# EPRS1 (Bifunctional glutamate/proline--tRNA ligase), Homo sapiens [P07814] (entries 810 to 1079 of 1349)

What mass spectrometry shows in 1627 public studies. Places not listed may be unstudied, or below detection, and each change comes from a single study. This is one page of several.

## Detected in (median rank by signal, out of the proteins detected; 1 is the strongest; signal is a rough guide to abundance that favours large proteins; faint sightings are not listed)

  BEAS-2B cells  no. 910 of 2500 (3 studies, 500 to 980)
  skeletal muscle fibers  no. 870 of 2300 (6 studies, 450 to 1200)
  lung alveoli  no. 750 of 1700 (1 study)
  amnion  no. 850 of 2100 (1 study)
  oocytes  no. 800 of 1900 (1 study)
  visceral adipose tissue  no. 900 of 2400 (2 studies, 830 to 960)
  upper respiratory tract swabs (Homo sapiens with Severe acute respiratory syndrome coronavirus 2)  no. 640 of 1200 (1 study)
  soleus muscle  no. 1300 of 4700 (2 studies, 850 to 1700)
  iPSC-derived dopaminergic neurons  no. 1700 of 8800 (1 study)
  high-grade glioma  no. 1100 of 3500 (2 studies, 970 to 1200)
  infrarenal aorta  no. 910 of 2300 (1 study)
  differentiated SH-SY5Y cells  no. 690 of 1300 (1 study)
  menstrual blood-derived mesenchymal stem cells  no. 680 of 1300 (1 study)
  mural thrombus  no. 790 of 1700 (1 study)
  skeletal muscle  no. 880 of 2100 (14 studies, middle half 590 to 1100)
  entorhinal cortex  no. 1300 of 4800 (1 study)
  ocular surface  no. 770 of 1600 (1 study)
  occipital cortex  no. 1200 of 3800 (1 study)
  PEO1 cells  no. 1500 of 6300 (1 study)
  reticulocytes  no. 660 of 1200 (1 study)
  mature scar  no. 730 of 1400 (1 study)
  temporal cortex  no. 1400 of 4800 (2 studies, 1200 to 1500)
  lymph node  no. 880 of 2000 (1 study)
  platelets  no. 1200 of 3500 (5 studies, 910 to 2300)
  myocardium  no. 1100 of 2800 (1 study)
  iPSC-derived neural stem cells (Homo sapiens with Dengue virus)  no. 790 of 1500 (1 study)
  Huh7 cells (Homo sapiens with Poliovirus)  no. 860 of 1800 (1 study)
  HepaRG cells  no. 970 of 2200 (3 studies, 520 to 980)
  iPSC-derived midbrain dopaminergic neurons  no. 1700 of 6800 (2 studies, 1100 to 2300)
  cerebellar cortex  no. 800 of 1500 (1 study)
  heart  no. 1200 of 3500 (4 studies, 410 to 1900)
  iPSC-derived neural stem cells  no. 810 of 1500 (1 study)
  tumor-associated macrophages  no. 1400 of 4700 (2 studies, 360 to 2500)
  amniotic fluid cells  no. 1100 of 2700 (1 study)
  type 2 skeletal muscle fibers  no. 920 of 1900 (1 study)
  white matter  no. 1200 of 3100 (4 studies, 360 to 1600)
  cerebellum  no. 1300 of 3700 (5 studies, 420 to 2000)
  ovary  no. 1300 of 3600 (2 studies)
  iPSC-derived skeletal muscle cells  no. 740 of 1200 (1 study)
  medulla oblongata  no. 1200 of 2900 (1 study)
  type 1 skeletal muscle fibers  no. 950 of 1900 (1 study)
  temporal lobe  no. 1400 of 3800 (1 study)
  interventricular septum  no. 1600 of 5400 (1 study)
  iPSC-derived neural stem cells (Homo sapiens with Zika virus)  no. 860 of 1500 (1 study)
  right atrial appendage  no. 1400 of 3900 (1 study)
  brainstem  no. 1400 of 4000 (1 study)
  thyroid  no. 1000 of 1900 (3 studies, 560 to 1100)
  thrombus  no. 1100 of 2300 (1 study)
  tear fluid  no. 1300 of 3000 (5 studies, 240 to 1500)
  SCC-25 cells  no. 1400 of 3300 (1 study)
  melanoma tumor  no. 1200 of 2700 (1 study)
  sputum  no. 1000 of 1800 (1 study)
  femoral artery  no. 1500 of 3600 (1 study)
  intracellular in epithelial cells (Pseudomonas aeruginosa with Homo sapiens)  no. 1600 of 4200 (1 study)
  amygdala  no. 1000 of 1700 (1 study)
  gingiva  no. 940 of 1400 (1 study)
  nasal secretions  no. 930 of 1400 (1 study)
  surgical drain fluid  no. 1100 of 1700 (1 study)
  anus  no. 1300 of 2600 (1 study)
  left ventricle myocardium  no. 1400 of 2700 (2 studies, 760 to 2000)
  dermis  no. 1400 of 2500 (2 studies, 1200 to 1600)
  Huh-7 Lunet cells  no. 1400 of 2700 (1 study)
  intestine  no. 1300 of 2400 (2 studies, 1200 to 1500)
  teratoma  no. 1600 of 3400 (1 study)
  motor cortex  no. 1600 of 3000 (1 study)
  OE19 cells  no. 1600 of 3200 (1 study)
  aortic valve  no. 1700 of 3800 (1 study)
  rectal cancer  no. 1800 of 4000 (1 study)
  bronchoalveolar lavage fluid  no. 1300 of 2000 (3 studies, 600 to 1300)
  seminal vesicle  no. 1200 of 1800 (1 study)
  cultured adipocytes  no. 2300 of 6000 (1 study)
  telencephalic organoids  no. 2500 of 5900 (1 study)
  temporal artery  no. 2200 of 4200 (1 study)
  occipital artery  no. 2400 of 4200 (1 study)
  blood  no. 2200 of 3400 (1 study)

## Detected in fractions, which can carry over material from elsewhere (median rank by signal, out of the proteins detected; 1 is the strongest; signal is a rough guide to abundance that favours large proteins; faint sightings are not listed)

  primary NK cells, extracellular vesicles  no. 20 of 1700 (1 study)
  fibroblasts, cytosol  no. 43 of 6100 (1 study)
  MDA-MB-231 cells, sheddome supernatant  no. 25 of 2100 (1 study)
  fibroblasts, cytosol (Homo sapiens with Murine respirovirus)  no. 43 of 5900 (1 study)
  HEK293T cells, FUS droplets  no. 30 of 2400 (1 study)
  Huh7 cells, cytoplasm  no. 48 of 5700 (1 study)
  myotubes, culture medium  no. 33 of 2500 (1 study)
  K562 cells, NP-40-soluble fraction  no. 51 of 5400 (1 study)
  HEK293T cells, microsomes  no. 58 of 6400 (1 study)
  iPSC-derived cortical neurons, insoluble fraction  no. 42 of 3200 (1 study)
  MIHA cells, extracellular vesicles  no. 37 of 1800 (1 study)
  K562 cells, lysosomal insoluble fraction  no. 55 of 3600 (1 study)
  DiFi cells, extracellular nanoparticles  no. 38 of 1300 (1 study)
  retinal pigment epithelium, mitochondria-enriched fraction  no. 73 of 4100 (1 study)
  MOLM-13 cells, mitochondria  no. 54 of 2100 (1 study)
  HEK293 cells, polysome fractions 9-10  no. 65 of 2900 (1 study)
  RPMI 8226 cells, cell surface  no. 67 of 2900 (2 studies, 54 to 80)
  PC-3 cells, membranes  no. 89 of 4600 (1 study)
  HCT116 cells, cytoplasm  no. 74 of 3000 (2 studies, 32 to 120)
  OE21 cells, culture medium  no. 47 of 1200 (1 study)
  SW1353 cells, ribosomes  no. 27 of 360 (1 study)
  L363 cells, cell surface  no. 82 of 3000 (1 study)
  HEK293 cells, soluble fraction  no. 100 of 4300 (1 study)
  MCF-7 cells, extracellular vesicles  no. 74 of 2100 (3 studies, 62 to 380)
  ARH-77 cells, cell surface  no. 81 of 2500 (1 study)
  lung cancer cell lines, culture medium  no. 110 of 4100 (1 study)
  HEK293 cells, polysome fractions 11-20  no. 88 of 2300 (1 study)
  HNSCC cell lines, culture medium  no. 100 of 3000 (1 study)
  substantia nigra pars compacta, neuromelanin granules  no. 66 of 1200 (1 study)
  BV-173 cells, cell surface  no. 97 of 2500 (1 study)
  HEK293T cells, extracellular vesicles  no. 94 of 2300 (4 studies, 83 to 490)
  HEK293 cells, cytosol  no. 91 of 2200 (2 studies, 72 to 110)
  colorectal cancer cell lines, culture medium  no. 120 of 4100 (1 study)
  MHCC97L cells, extracellular vesicles  no. 76 of 1500 (1 study)
  pancreatic cancer cell lines, cell surface  no. 120 of 3600 (1 study)
  cancer-associated fibroblasts, culture medium  no. 130 of 4100 (1 study)
  MDA-MB-468 cells, culture medium  no. 100 of 2400 (1 study)
  fibroblasts, organelles  no. 170 of 6700 (1 study)
  LNCaP cells, extracellular vesicles  no. 130 of 3800 (1 study)
  HEK293T cells, polyG inclusions  no. 49 of 520 (1 study)
  LoVo cells, extracellular vesicles  no. 96 of 2000 (1 study)
  fibroblasts, organelles (Homo sapiens with Murine respirovirus)  no. 180 of 6700 (1 study)
  MHCCLM3 cells, extracellular vesicles  no. 89 of 1500 (1 study)
  PC-3 cells, extracellular vesicles  no. 140 of 3600 (1 study)
  MIA PaCa-2 cells, membranes  no. 110 of 2300 (1 study)
  plasma cells, cell surface  no. 140 of 3500 (1 study)
  MOLM-14 cells, extracellular vesicles  no. 130 of 2800 (1 study)
  COLO 205 cells, extracellular vesicles  no. 110 of 2100 (1 study)
  MDA-MB-231 cells, culture medium  no. 130 of 2700 (3 studies, 69 to 180)
  SK-BR-3 cells, membranes  no. 120 of 2500 (1 study)
  ASC52telo cells, extracellular vesicles  no. 160 of 3700 (1 study)
  C-33 A cells, cytoplasm  no. 120 of 2300 (1 study)
  NCI-H358 cells in decellularized lung scaffold, extracellular matrix extract (Homo sapiens with Rattus norvegicus)  no. 140 of 3000 (1 study)
  pancreatic cancer cell lines, culture medium  no. 140 of 2900 (2 studies, 81 to 210)
  K562 cells, extracellular vesicles  no. 120 of 1700 (2 studies, 73 to 160)
  HCT116 cells, extracellular vesicles  no. 120 of 1800 (1 study)
  SUP-B15 cells, cell surface  no. 140 of 2300 (1 study)
  HBEC34-KT cells, culture medium  no. 200 of 5000 (1 study)
  lung fibroblasts, extracellular matrix  no. 84 of 850 (1 study)
  naive pluripotent stem cells, chromatin  no. 220 of 5600 (1 study)
  LN-308 cells, culture medium  no. 96 of 1100 (1 study)
  K562 cells, lysosomes  no. 180 of 3700 (1 study)
  Jurkat cells, extracellular vesicles  no. 170 of 3100 (2 studies, 130 to 210)
  U937 cells, culture medium  no. 140 of 2100 (1 study)
  Huh7 cells, culture medium  no. 120 of 1400 (1 study)
  KOPN-8 cells, cell surface  no. 150 of 2100 (1 study)
  HL-60 cells, SMA-resistant membranes  no. 120 of 1400 (1 study)
  PLB-985 cells, extracellular vesicles  no. 130 of 1500 (1 study)
  PLB-985 cells, extracellular vesicles (Homo sapiens with Aspergillus fumigatus)  no. 130 of 1500 (1 study)
  RPE-1 cells, cell-derived extracellular matrix  no. 120 of 1200 (1 study)
  virions (Zaire ebolavirus with Homo sapiens)  no. 200 of 3300 (1 study)
  MM.1S cells, cell surface  no. 190 of 2900 (1 study)
  H1975 cells, culture medium  no. 120 of 1200 (1 study)
  EBV B lymphoblastoid cells, cell surface  no. 180 of 2700 (1 study)
  AMO-1 cells, cell surface  no. 190 of 2600 (3 studies, 100 to 240)
  Expi293F cells, extracellular vesicles  no. 200 of 2900 (1 study)
  J82 cells, extracellular matrix  no. 76 of 430 (1 study)
  H1703 cells, culture medium  no. 120 of 1100 (1 study)
  endothelial cell-pericyte junctions, cell-cell junctions  no. 95 of 630 (1 study)
  BxPC-3 cells, extracellular vesicles  no. 230 of 3600 (2 studies, 170 to 290)
  A549 cells, culture medium  no. 140 of 1400 (1 study)
  trophectoderm stem cells, nanovesicles  no. 170 of 2100 (1 study)
  RS4;11 cells, cell surface  no. 200 of 2600 (1 study)
  BEL-1 cells, cell surface  no. 190 of 2300 (1 study)
  cancer-associated myofibroblasts, culture medium  no. 120 of 1000 (1 study)
  keratinocytes, integrin adhesion complexes  no. 150 of 1500 (1 study)
  angular gyrus, sarkosyl-insoluble fraction  no. 350 of 7500 (1 study)
  NGP cells, plasma membrane  no. 300 of 5500 (1 study)
  TOM-1 cells, cell surface  no. 200 of 2300 (1 study)
  metastatic melanoma tissue, extracellular vesicles  no. 320 of 6000 (1 study)
  T128 cells, cell surface  no. 220 of 2800 (1 study)
  MT-2 cells, culture medium (Homo sapiens with human T-lymphotropic virus 1)  no. 120 of 830 (1 study)
  SW480 cells, extracellular vesicles  no. 190 of 2000 (1 study)
  KM12L4a cells, culture medium  no. 220 of 2700 (1 study)
  PANC-1 cells, extracellular vesicles  no. 220 of 2500 (1 study)
  Caco-2 cells, extracellular vesicles  no. 180 of 1700 (1 study)
  SEM cells, cell surface  no. 210 of 2400 (1 study)
  KG-1a cells, SMA-resistant membranes  no. 220 of 2700 (1 study)
  U2OS cells, mitochondria  no. 200 of 2100 (1 study)
  RKO cells, culture medium  no. 210 of 2200 (1 study)
  MEG-01 cells, secretome  no. 220 of 2300 (1 study)
  breast adipose tissue, extracellular vesicles  no. 220 of 2300 (1 study)
  foreskin fibroblasts, cytoplasm  no. 360 of 5900 (1 study)
  pancreatic stellate cells, culture medium  no. 220 of 2100 (1 study)
  Man-13 embryonic stem cells, culture medium  no. 230 of 2300 (1 study)
  engineered vascular tissue, ECM-enriched extract (guanidine)  no. 430 of 7800 (1 study)
  vascular smooth muscle cells, extracellular vesicles  no. 230 of 2300 (2 studies, 86 to 380)
  LAPC-4 cells, extracellular vesicles  no. 370 of 5600 (1 study)
  kidney organoids, cellular fraction  no. 320 of 4100 (1 study)
  IGR37 cells, insoluble secretome fraction  no. 100 of 420 (1 study)
  virions (Human betaherpesvirus 5 with Homo sapiens)  no. 240 of 2300 (2 studies, 220 to 260)
  HUVEC, extracellular matrix deposit  no. 220 of 1700 (1 study)
  REH cells, cell surface  no. 250 of 2300 (1 study)
  brain microvascular endothelial cells, extracellular vesicles (Homo sapiens with Escherichia coli)  no. 180 of 1200 (1 study)
  Huh7 cells, polysomes (Homo sapiens with Zika virus)  no. 160 of 960 (1 study)
  brain microvascular endothelial cells, extracellular vesicles  no. 210 of 1500 (1 study)
  glioblastoma cells, culture medium  no. 270 of 2300 (2 studies, 230 to 310)
  brain microvessels, microvessels  no. 230 of 1600 (1 study)
  PANC-1 cells, culture medium  no. 270 of 2200 (2 studies, 110 to 420)
  pancreatic cancer cells, culture medium  no. 210 of 1300 (1 study)
  MIA PaCa-2 cells, culture medium  no. 290 of 2600 (2 studies, 270 to 310)
  SHEP21N cells, membranes  no. 330 of 3200 (1 study)
  3D bone model, culture medium  no. 280 of 2300 (1 study)
  LoVo cells, culture medium  no. 270 of 2100 (1 study)
  HT-29 cells, extracellular vesicles  no. 280 of 2300 (1 study)
  HIPEC cells, extracellular vesicles (Homo sapiens with Human betaherpesvirus 5)  no. 280 of 2300 (1 study)
  COLO 205 cells, culture medium  no. 290 of 2200 (1 study)
  MDS-L cells, nucleus  no. 300 of 2400 (1 study)
  HEK293 cells, chromatin  no. 410 of 4500 (1 study)
  HT-29 cells, culture medium  no. 290 of 2200 (1 study)
  HPDE cells, culture medium  no. 280 of 2000 (1 study)
  Huh7 cells, polysomes  no. 200 of 990 (1 study)
  pancreatic cancer stem cells, culture medium  no. 240 of 1400 (1 study)
  iPSC-derived cardiac fibroblast matrix, decellularized extracellular matrix  no. 490 of 5700 (1 study)
  HEK293F cells, sucrose cushion pellet  no. 290 of 2000 (1 study)
  stomach, ultrafiltrate below 10 kDa  no. 270 of 1700 (1 study)
  Huh7 cells, polysomes (Homo sapiens with Poliovirus)  no. 200 of 990 (1 study)
  RPE1 cells, DNA-protein cross-links  no. 300 of 2200 (1 study)
  Caco-2 cells, culture medium  no. 300 of 2200 (1 study)
  NCI-H358 tumoroids, extracellular matrix extract  no. 330 of 2500 (1 study)
  HCT116 cells, nucleus  no. 390 of 3500 (3 studies, 200 to 1200)
  spinal cord, synaptoneurosomes  no. 490 of 5500 (1 study)
  H2228 cells, culture medium  no. 240 of 1300 (1 study)
  H1299 cells, nuclear inclusions  no. 380 of 3300 (1 study)
  HEK293F cells, cytoplasm  no. 510 of 5700 (1 study)
  HEK293F cells, cytosol  no. 360 of 2900 (1 study)
  pancreatic ductal adenocarcinoma cells, secretome  no. 380 of 3100 (1 study)
  BxPC-3 cells, extracellular vesicles (Homo sapiens with Rattus norvegicus)  no. 210 of 960 (1 study)
  T24 cells, extracellular matrix  no. 200 of 880 (1 study)
  angular gyrus, Sarkosyl-soluble fraction  no. 440 of 4000 (1 study)
  HL-60 cells, nucleus  no. 280 of 1600 (2 studies, 52 to 500)
  SiHa cells, cytoplasm  no. 320 of 2200 (1 study)
  KE-37 cells, centrosomes  no. 380 of 3000 (1 study)
  fibroblasts, nucleus (Homo sapiens with Murine respirovirus)  no. 570 of 6600 (1 study)
  cerebral cortex, microvessels  no. 540 of 6100 (1 study)
  SH-SY5Y cells, mitochondria  no. 380 of 3000 (1 study)
  Huh7 cells, polysomes (Homo sapiens with Dengue virus)  no. 210 of 880 (1 study)
  engineered vascular tissue, soluble extract  no. 640 of 8100 (1 study)
  fibroblasts, nucleus  no. 580 of 6600 (1 study)
  iPSC-derived astrocytes, extracellular vesicles (Homo sapiens with JC polyomavirus)  no. 430 of 3600 (1 study)
  bronchial epithelial cells, mucus  no. 460 of 4000 (1 study)
  kidney organoids, extracellular matrix  no. 430 of 3500 (1 study)
  breast fibroblasts, extracellular vesicles  no. 250 of 1100 (1 study)
  HEK293 cells, culture medium  no. 370 of 2500 (1 study)
  cerebral cortex, synaptoneurosomes  no. 540 of 5400 (1 study)
  HUVEC, culture medium  no. 410 of 3100 (1 study)
  HF-TERT fibroblasts, cell surface (Homo sapiens with human cytomegalovirus)  no. 310 of 1700 (1 study)
  HIPEC cells, extracellular vesicles  no. 350 of 2200 (1 study)
  pancreatic cancer cell lines, nucleus  no. 400 of 2800 (1 study)
  PNT2 cells, membranes  no. 420 of 3000 (1 study)
  myeloma plasma cells, cell surface  no. 340 of 2000 (1 study)
  U2OS cells, SDS-insoluble fraction  no. 240 of 1000 (1 study)
  RPE1 cells, chromatin  no. 520 of 4600 (1 study)
  appendix, lysosome-enriched fraction  no. 360 of 2100 (1 study)
  fetal cortex cerebroids, insoluble extracellular matrix fraction  no. 390 of 2500 (1 study)
  placenta, extracellular matrix  no. 260 of 1100 (1 study)
  HEK293 cells, mitochondria  no. 440 of 3100 (6 studies, 280 to 1400)
  nasal epithelial cells, mucus  no. 490 of 4000 (1 study)
  Jurkat cells, nucleus  no. 340 of 1900 (1 study)
  HCT116 cells, culture medium  no. 390 of 2400 (2 studies, 220 to 560)
  16HBE14o- cells, extracellular vesicles  no. 230 of 830 (1 study)
  H1650 cells, culture medium  no. 220 of 730 (1 study)
  HT-1197 cells, amyloid fraction  no. 310 of 1500 (1 study)
  iPSC-derived astrocytes, extracellular vesicles  no. 480 of 3600 (1 study)
  HCT116 cells, membranes  no. 450 of 3100 (2 studies, 140 to 760)
  HepG2 cells, mitochondria  no. 340 of 1700 (1 study)
  MCF10A cells, extracellular vesicles  no. 380 of 2100 (1 study)
  adipocytes, mitochondria  no. 380 of 2000 (1 study)
  HEK293 cells, Sarkosyl-soluble fraction  no. 480 of 3300 (1 study)
  brain microvascular endothelial cells, culture medium  no. 350 of 1700 (1 study)
  Ewing sarcoma xenograft tumors, plasma membrane (Homo sapiens with Mus musculus)  no. 360 of 1800 (1 study)
  BLaER1 cells, chromatin  no. 590 of 4800 (1 study)
  liver, microsomes  no. 530 of 3800 (1 study)
  MDA-MB-231 cells, extracellular vesicles  no. 370 of 1800 (3 studies, 120 to 500)
  apoptotic bodies, extracellular vesicles  no. 420 of 2200 (1 study)